== NUDT1 – Oxidized purine nucleoside triphosphate hydrolase, Homo sapiens (entries 1 to 299 of 599) ==

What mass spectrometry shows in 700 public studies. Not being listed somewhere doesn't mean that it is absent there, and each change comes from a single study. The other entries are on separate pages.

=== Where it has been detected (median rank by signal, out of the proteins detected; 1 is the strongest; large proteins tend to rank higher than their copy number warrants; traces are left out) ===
  exocrine pancreas parenchyma	#190 of 5900 (1 study)
  iPSC-derived midbrain progenitor cells	#870 of 6700 (1 study)
  NLF cells	#670 of 3600 (1 study)
  vertebra bone marrow	#1000 of 5400 (1 study)
  ERα-CALUX cells	#1000 of 4700 (1 study)
  CD4+ CAR-T cells	#1000 of 5100 (1 study)
  PLB-985 cells	#1100 of 5900 (1 study)
  H1792 cells	#790 of 2900 (1 study)
  telencephalic organoids	#1100 of 5900 (1 study)
  CD8+ CAR-T cells	#1200 of 6400 (1 study)
  mobilized peripheral blood CD34+ cells	#1400 of 8300 (1 study)
  ChiPS4 cells	#960 of 3900 (1 study)
  PANC-1 and stellate cell co-culture	#730 of 2000 (1 study)
  Jurkat cells	#1300 of 5900 (18 studies, middle half 880 to 1700)
  HMy2.C1R cells	#1400 of 7700 (1 study)
  leukemic stem/progenitor cells	#1500 of 7800 (1 study)
  KARPAS-45 cells	#1000 of 3400 (1 study)
  HGEK-16 gingival keratinocytes (Homo sapiens with Aggregatibacter actinomycetemcomitans)	#1000 of 3300 (1 study)
  HGEK-16 gingival keratinocytes (Homo sapiens with Aggregatibacter aphrophilus)	#1100 of 3300 (1 study)
  trophectoderm-like cells	#1700 of 8600 (1 study)
  H1299 cells	#1600 of 7300 (3 studies, 1400 to 2000)
  HGEK-16 gingival keratinocytes (Homo sapiens with Aggregatibacter aphrophilus with Aggregatibacter actinomycetemcomitans)	#1100 of 3300 (1 study)
  urine	#880 of 2100 (4 studies, 780 to 1100)
  frontal lobe	#1100 of 3000 (1 study)
  T cells	#1200 of 3700 (5 studies, 580 to 2400)
  MFM223 and MDA-MB-231 cells	#1600 of 6900 (1 study)
  U2OS cells	#1400 of 5200 (18 studies, middle half 1100 to 1500)
  IMR-90 cells	#1700 of 7500 (1 study)
  neuroblastoma cells	#1300 of 3800 (1 study)
  T-ALL cells	#1800 of 7500 (1 study)
  GAMG cells	#1700 of 7000 (2 studies, 1400 to 2000)
  SF188 cells	#1100 of 2800 (1 study)
  reticulocytes	#730 of 1200 (1 study)
  1321N1 cells	#2200 of 11000 (1 study)
  neural progenitor cells	#1700 of 6500 (2 studies, 1100 to 2400)
  cerebral organoids	#1700 of 6100 (7 studies, 1300 to 3500)
  iPSC-derived cardiomyocyte differentiation culture	#1400 of 4400 (1 study)
  HGEK-16 gingival keratinocytes	#1200 of 3100 (1 study)
  bone marrow reticulocytes	#910 of 1700 (1 study)
  neurons	#1700 of 5800 (1 study)
  double-positive cells	#1700 of 5800 (1 study)
  BLM cells	#1900 of 7700 (1 study)
  WM239A cells	#1900 of 7200 (1 study)
  imBMEP-A cells	#1300 of 3500 (1 study)
  IMR-32 cells	#1300 of 3200 (1 study)
  CCRF-CEM cells	#1400 of 3600 (1 study)
  OCI-AML2 cells	#1700 of 5200 (2 studies, 1600 to 1800)
  patient-derived glioblastoma cells	#1500 of 4100 (1 study)
  activated CD4+ T cells	#1400 of 3400 (1 study)
  EA.hy926 cells	#2100 of 7900 (2 studies, 1900 to 2400)
  SUP-T1 cells	#1200 of 2700 (2 studies, 890 to 1600)
  T-REx-293 cells	#2300 of 8900 (1 study)
  ALL-SIL cells	#1400 of 3300 (1 study)
  colon cancer cells	#1900 of 6100 (1 study)
  BT40 cells	#1700 of 4600 (1 study)
  differentiated neural progenitor cells	#1900 of 5900 (1 study)
  naive pluripotent stem cells	#1600 of 4300 (1 study)
  SH-SY5Y cells	#2100 of 7300 (14 studies, middle half 1700 to 2900)
  LN-18 cells	#1200 of 2300 (1 study)
  SK-BR-3 cells	#1900 of 5600 (3 studies, 1700 to 3000)
  A375R cells	#1900 of 5600 (1 study)
  HCC1937 cells	#1600 of 4100 (1 study)
  LOUCY cells	#1500 of 3600 (1 study)
  OCI-AML5 cells	#1900 of 5900 (1 study)
  HEK293T cells (Homo sapiens with Severe acute respiratory syndrome coronavirus 2)	#1800 of 5200 (1 study)
  induced pluripotent stem cells	#2200 of 7500 (16 studies, middle half 1700 to 2800)
  BeWo b30 cells	#1600 of 4000 (1 study)
  HaCaT cells	#2400 of 8400 (3 studies, 1300 to 2700)
  PNT1A cells	#1900 of 5300 (1 study)
  A2780 cells	#2200 of 7300 (3 studies, 2100 to 3100)
  stem cell-derived cerebral organoids	#1900 of 5600 (1 study)
  HSB-2 cells	#1500 of 3300 (1 study)
  ML-2 cells	#2000 of 5800 (1 study)
  pancreatic stellate cells	#1700 of 4200 (1 study)
  hematopoietic stem cells	#1500 of 3500 (1 study)
  PEER cells	#1500 of 3400 (1 study)
  bone marrow	#1600 of 3800 (2 studies, 780 to 2500)
  143B cells	#1800 of 4500 (1 study)
  P12-ICHIKAWA cells	#1500 of 3300 (1 study)
  microglia	#2300 of 7200 (1 study)
  A431 cells	#2100 of 6200 (2 studies, 2000 to 2200)
  LPS141 cells	#2200 of 6600 (1 study)
  NCI-H2030 cells	#2000 of 5600 (2 studies, 1500 to 2500)
  PL-21 cells	#2000 of 5700 (1 study)
  myotubes	#1900 of 4800 (1 study)
  SaOS-2 cells	#2000 of 5400 (2 studies, 1300 to 2600)
  COR-L24 cells	#2500 of 8500 (1 study)
  A549 cells (Homo sapiens with Influenza A virus)	#2000 of 5600 (3 studies, 1600 to 2400)
  SK-MEL-2 cells	#2200 of 6600 (1 study)
  Huh1 cells	#2100 of 5900 (2 studies, 2000 to 2100)
  NBL-S cells	#1700 of 3900 (1 study)
  LP-1 cells	#2500 of 8100 (1 study)
  AML cells	#2100 of 5800 (4 studies, 1500 to 3000)
  Huh-7 Lunet cells	#1400 of 2700 (1 study)
  neural stem cell spheroids	#1400 of 2600 (1 study)
  SNU-387 cells	#2200 of 6300 (2 studies, 2200 to 2300)
  SK-MEL-147 cells	#2500 of 8000 (1 study)
  DLD-1 cells	#2600 of 8900 (3 studies, 2600 to 3500)
  pluripotent stem cells	#2100 of 5600 (1 study)
  OCI-AML3 cells	#1800 of 4300 (3 studies, 820 to 2000)
  MDA-MB-415 cells	#1800 of 4000 (1 study)
  teratoma	#1600 of 3400 (1 study)
  neutrophils	#2000 of 5000 (1 study)
  SIG-M5 cells	#2200 of 5800 (1 study)
  diffuse intrinsic pontine glioma cells	#1800 of 4100 (1 study)
  MV4-11 cells	#2200 of 6000 (5 studies, 1100 to 3100)
  SQ20B cells	#1600 of 3200 (1 study)
  GSC456 glioblastoma stem cells	#2400 of 7000 (1 study)
  KGN cells	#1900 of 4200 (2 studies, 1700 to 2100)
  BT-474 cells	#2200 of 5800 (4 studies, 1800 to 2600)
  NCI-H1975 cells	#2200 of 5500 (2 studies, 2000 to 2300)
  EOL-1 cells	#2200 of 5900 (1 study)
  SNU-C5 cells (Homo sapiens with Escherichia coli)	#2800 of 9100 (1 study)
  SK-MEL-28 cells	#3100 of 11000 (1 study)
  DKFZ-BT66 cells	#2200 of 5700 (1 study)
  HL-60 cells	#2000 of 4600 (6 studies, 1100 to 3600)
  HPB-ALL cells	#1700 of 3200 (1 study)
  THP-1 cells	#2300 of 5900 (13 studies, middle half 2100 to 2500)
  OV81.2 cells	#2500 of 7200 (1 study)
  KCNR cells	#2800 of 8700 (1 study)
  NB4 cells	#2100 of 4900 (2 studies, 1900 to 2200)
  H1688 cells	#1400 of 2200 (1 study)
  A549 cells	#2500 of 6900 (21 studies, middle half 2200 to 3000)
  U251 cells	#2200 of 5400 (3 studies, 1800 to 3300)
  blood	#1700 of 3400 (1 study)
  HMEC-1 cells	#1700 of 3300 (1 study)
  JSQ-3 cells	#1700 of 3300 (1 study)
  MAST109 cells	#2800 of 8700 (1 study)
  HEK293A cells	#2000 of 4400 (1 study)
  iPS cells	#2500 of 7100 (2 studies, 2400 to 2700)
  induced regulatory T cells	#1800 of 3500 (1 study)
  lymphoma cell lines	#2900 of 9100 (1 study)
  SNU-C5 cells	#2700 of 8000 (1 study)
  SeAx cells	#1800 of 3500 (1 study)
  A549-ACE2 cells	#2300 of 5700 (3 studies, 2200 to 4000)
  JeKo-1 cells	#2300 of 5500 (1 study)
  pancreatic cancer cells	#2600 of 7000 (2 studies, 1600 to 3500)
  blood platelets	#2000 of 4100 (1 study)
  DKFZ-BT40 cells	#2300 of 5600 (1 study)
  pancreatic cancer cell lines	#1800 of 3500 (1 study)
  HT-1080 cells	#2200 of 5000 (5 studies, 1700 to 5200)
  MRC-5 cells	#1800 of 3500 (1 study)
  SK-N-BE(2) cells	#2500 of 6600 (2 studies, 2500 to 2600)
  hepatic progenitor cells	#1800 of 3400 (1 study)
  A549 cells (Homo sapiens with Influenza B virus)	#2300 of 5300 (1 study)
  Panc-1 cells	#2400 of 5900 (7 studies, 620 to 3900)
  MCF-7 cells	#2300 of 5200 (24 studies, middle half 1700 to 3200)
  hESC-derived organoids	#2700 of 7200 (1 study)
  2-cell embryo	#2400 of 6100 (1 study)
  A549 cells (Homo sapiens with Severe acute respiratory syndrome coronavirus 2)	#2100 of 4500 (3 studies, 2000 to 2800)
  CD4+ T cells	#2800 of 7700 (2 studies, 1700 to 3800)
  Kasumi-1 cells	#2300 of 5200 (2 studies, 1900 to 2700)
  NCI-H23 cells	#2300 of 5400 (2 studies, 1100 to 3500)
  melanoma	#2700 of 7400 (2 studies, 2200 to 3200)
  skin	#2000 of 3800 (2 studies, 880 to 3000)
  hepatocyte-like cells	#1800 of 3300 (1 study)
  U937 cells	#2300 of 5400 (6 studies, 1300 to 2800)
  DU145 cells	#2500 of 6200 (2 studies, 2000 to 3000)
  Ewing sarcoma cells	#2700 of 7300 (1 study)
  MEL202 R625G-DEG cells	#2800 of 7900 (1 study)
  C1R cells	#1500 of 2200 (1 study)
  LX-2 cells	#2700 of 7300 (2 studies, 2500 to 2900)
  KG-1a cells	#2500 of 6000 (1 study)
  SW1463 cells	#2900 of 8600 (1 study)
  astrocytes	#1600 of 2400 (1 study)
  22Rv1 cells	#2400 of 5600 (6 studies, 660 to 2900)
  neural stem cells	#2900 of 8400 (2 studies, 2500 to 3400)
  Merkel cell carcinoma xenograft tumor (Homo sapiens with Mus musculus)	#3300 of 11000 (1 study)
  prostate cancer organoids	#2700 of 7100 (1 study)
  germinal vesicle oocytes	#2500 of 6000 (1 study)
  A673 cells	#2500 of 5900 (2 studies, 2000 to 2900)
  LNCaP AI cells	#2600 of 6700 (1 study)
  SW480 cells	#2700 of 6900 (7 studies, 1700 to 3300)
  A549-ACE2 cells (Homo sapiens with Severe acute respiratory syndrome coronavirus 2)	#2400 of 5700 (3 studies, 2200 to 4100)
  MDA-MB-231-LM2 cells	#2400 of 5600 (1 study)
  Mono-Mac-6 cells	#2500 of 6000 (1 study)
  vertebra	#2400 of 5700 (1 study)
  RKO cells	#2600 of 6500 (6 studies, 2200 to 3800)
  monocyte-derived macrophages	#2200 of 4600 (2 studies, 2000 to 2400)
  NCI-H1650 cells	#1900 of 3300 (1 study)
  podocytes	#1600 of 2400 (1 study)
  CD8+ T cell clones	#1700 of 2800 (1 study)
  HAP1 cells	#2800 of 7100 (8 studies, middle half 2400 to 4200)
  A549-ACE2 cells (Homo sapiens with Severe acute respiratory syndrome-related coronavirus)	#2500 of 5700 (1 study)
  mammary epithelial and breast cancer cell lines	#2200 of 4300 (1 study)
  SK-N-BE(2) cells (Homo sapiens with Human alphaherpesvirus 3)	#2500 of 5600 (1 study)
  thymus	#1800 of 3100 (1 study)
  RD cells	#2900 of 7700 (2 studies, 2300 to 3500)
  MDA-MB-468 cells	#2700 of 6700 (3 studies, 2100 to 4100)
  MelJuSo cells	#2700 of 6700 (1 study)
  Mast97 cells	#3100 of 8700 (1 study)
  HEK293 cells	#2800 of 6800 (36 studies, middle half 1900 to 3500)
  MM6 cells	#2600 of 5900 (1 study)
  SCC61 cells	#1900 of 3300 (1 study)
  U-87 MG cells	#3000 of 7900 (2 studies, 2200 to 3700)
  BJ-5ta cells	#2700 of 6400 (1 study)
  cancer cell lines	#2700 of 6600 (1 study)
  skin fibroblasts	#2300 of 4500 (4 studies, 1900 to 3000)
  Calu-3 cells (Homo sapiens with Severe acute respiratory syndrome coronavirus 2)	#2900 of 7400 (4 studies, 1300 to 3700)
  HEL cells	#2500 of 5500 (1 study)
  ventricular zone	#1700 of 2600 (1 study)
  MO3.13 cells	#1900 of 3200 (1 study)
  AC16 cells	#2700 of 6500 (2 studies, 2000 to 3400)
  Caki-2 cells	#1900 of 3300 (1 study)
  T47D cells	#2400 of 5200 (6 studies, 1700 to 4000)
  OCI cells	#1800 of 2900 (1 study)
  stratum corneum	#2000 of 3500 (1 study)
  MIA PaCa-2 cells	#2700 of 6100 (8 studies, middle half 2100 to 3500)
  iPSC-derived cardiomyocytes	#3200 of 8800 (2 studies, 2500 to 3900)
  RERF-LC-KJ cells	#2000 of 3300 (1 study)
  MOLT-16 cells	#2000 of 3400 (1 study)
  ACHN cells	#2000 of 3400 (1 study)
  SUM159PT cells	#2600 of 5600 (5 studies, 2400 to 3400)
  K562 cells	#2800 of 6500 (18 studies, middle half 2200 to 3800)
  Expi293F cells	#2000 of 3400 (1 study)
  Ewing sarcoma xenograft tumors (Homo sapiens with Mus musculus)	#2600 of 5600 (1 study)
  451Lu cells	#2200 of 4000 (1 study)
  HEK293T cells	#2700 of 5800 (30 studies, middle half 1900 to 2900)
  SK-N-BE(2)-C cells	#2400 of 4700 (1 study)
  Calu-3 cells	#3000 of 7400 (2 studies, 1900 to 4100)
  Ramos cells	#2800 of 6600 (3 studies, 1800 to 3200)
  MUTZ-3 cells	#2300 of 4200 (1 study)
  pericytes (Homo sapiens with Severe acute respiratory syndrome coronavirus 2)	#2800 of 6500 (1 study)
  KG-1 cells	#2700 of 6000 (1 study)
  H441 cells	#3100 of 7700 (2 studies, 2900 to 3300)
  H4 neuroglioma cells	#2100 of 3500 (1 study)
  HCT116 cells	#2700 of 6000 (25 studies, middle half 2500 to 3100)
  bone marrow mesenchymal stromal cells	#2700 of 5800 (1 study)
  NALM-6 cells	#3200 of 8100 (1 study)
  low-density neutrophils	#2000 of 3200 (1 study)
  SKM-1 cells	#2800 of 6000 (1 study)
  MOLT-4 cells	#2700 of 5600 (2 studies, 2400 to 2900)
  HCT-15 cells	#2700 of 5900 (2 studies, 2100 to 3400)
  LGG275 astrocytoma cells	#2600 of 5300 (1 study)
  pericytes (Homo sapiens with Human immunodeficiency virus 1 with Severe acute respiratory syndrome coronavirus 2)	#2900 of 6500 (1 study)
  HUVEC-CS cells	#2800 of 5900 (1 study)
  lung microvascular endothelial cells	#2400 of 4600 (1 study)
  SK-N-SH cells (Homo sapiens with Japanese encephalitis virus)	#2100 of 3200 (1 study)
  SK-N-SH cells (Homo sapiens with West Nile virus)	#2100 of 3200 (1 study)
  JJN-3 cells	#3400 of 8400 (1 study)
  BT-20 cells	#2800 of 6000 (2 studies, 1100 to 4600)
  LM3 cells	#2700 of 5300 (1 study)
  pelvis	#2700 of 5400 (1 study)
  iPSC-derived cardiac cells	#3000 of 6800 (1 study)
  dermal fibroblasts	#2900 of 6400 (3 studies, 2700 to 3700)
  A549 cells (Homo sapiens with Human adenovirus C serotype 5)	#2700 of 5600 (1 study)
  CD8+ T cells	#2000 of 2900 (1 study)
  WaGa cells (Homo sapiens with Merkel cell polyomavirus)	#2400 of 4200 (1 study)
  RS4;11 cells	#2800 of 5800 (1 study)
  bone marrow mesenchymal progenitor cells	#2200 of 3500 (1 study)
  MDA-MB-231 cells	#2800 of 5600 (23 studies, middle half 2300 to 3100)
  HPAF-II cells	#2600 of 4900 (1 study)
  Huh7 cells (Homo sapiens with SARS coronavirus)	#3000 of 6500 (1 study)
  cortical organoids	#2600 of 4900 (3 studies, 2200 to 3200)
  HPNE cells	#2600 of 4900 (1 study)
  SET-2 cells	#2900 of 5900 (1 study)
  SK-N-SH cells	#2100 of 3300 (1 study)
  bone marrow stromal stem cells	#2300 of 3700 (1 study)
  iPSC-derived myoblasts	#2800 of 5700 (1 study)
  ME-1 cells	#2900 of 5800 (1 study)
  SK-N-SH cells (Homo sapiens with Severe acute respiratory syndrome coronavirus 2)	#2600 of 4600 (1 study)
  soleus muscle	#2900 of 5800 (1 study)
  A549-hACE2 cells (Homo sapiens with Severe acute respiratory syndrome coronavirus 2)	#3100 of 6700 (1 study)
  Hs 578T cells	#2800 of 5500 (1 study)
  mammary xenograft tumor (Homo sapiens with Mus musculus)	#3400 of 8100 (1 study)
  acute myeloid leukemia cells	#2500 of 4300 (1 study)
  iPSC-derived macrophages	#2800 of 5300 (3 studies, 2000 to 4600)
  kidney organoids	#2300 of 3500 (1 study)
  SKOV3-IP1 cells	#3100 of 6300 (1 study)
  SK-HEP-1 cells	#2300 of 3600 (1 study)
  Caco-2 cells	#3200 of 7100 (2 studies, 3100 to 3400)
  HT-29 cells	#3700 of 9100 (3 studies, 3400 to 4000)
  IGROV1 cells	#2800 of 5200 (1 study)
  AsPC-1 cells	#2800 of 5300 (2 studies, 1700 to 3900)
  A549-hACE2 cells	#3200 of 6700 (1 study)
  KM12SM cells	#3200 of 6700 (1 study)
  A-498 cells	#2900 of 5300 (2 studies, 2200 to 3500)
  Huh7 cells	#3400 of 7400 (8 studies, middle half 2800 to 3900)
  OPM-2 cells	#3500 of 8100 (1 study)
  MOLM-13 cells	#3000 of 5800 (3 studies, 640 to 3200)
  peripheral blood mononuclear cells	#3100 of 6100 (4 studies, 2200 to 3100)
  urothelial cells (Homo sapiens with BK polyomavirus)	#3400 of 7500 (1 study)
  dental pulp stem cells	#2600 of 4400 (1 study)
  medulloblastoma	#3500 of 7700 (2 studies, 2600 to 4300)
  SW620 cells	#3300 of 6800 (3 studies, 2400 to 3600)
  SD-1 cells	#3000 of 5700 (1 study)
  293T cells (Homo sapiens with Severe acute respiratory syndrome coronavirus 2)	#3500 of 7600 (1 study)
  PeTa cells	#2400 of 3700 (1 study)
  embryonic stem cells	#3400 of 7200 (5 studies, 2100 to 4800)
  EBC-1 cells	#2800 of 5000 (2 studies, 2000 to 3700)
  urothelial cells	#3500 of 7500 (1 study)
  pericytes	#3200 of 6500 (1 study)
  BE(2)-C cells	#3000 of 5400 (2 studies, 2300 to 3700)
  HMC3 cells	#3600 of 8100 (2 studies, 3100 to 4200)
  skull	#2900 of 5100 (1 study)
  prostate cancer cells	#3700 of 8400 (2 studies, 2800 to 4600)
  MKL-1 cells (Homo sapiens with Merkel cell polyomavirus)	#2500 of 3900 (1 study)
  hTERT RPE-1 cells	#3600 of 7800 (2 studies)
  U1 cells (Homo sapiens with Human immunodeficiency virus 1)	#3300 of 6400 (1 study)